**Daphnia magna Receptor expression-enhancing protein (APZ42_004446) [A0A0P5Z508]**

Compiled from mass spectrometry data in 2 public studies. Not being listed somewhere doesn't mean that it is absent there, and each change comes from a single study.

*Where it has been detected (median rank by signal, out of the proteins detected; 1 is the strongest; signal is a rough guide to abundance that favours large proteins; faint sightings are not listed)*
gut  rank 510 of 5000 (1 study)
whole body  rank 740 of 4400 (1 study)
whole organism  rank 760 of 2300 (1 study)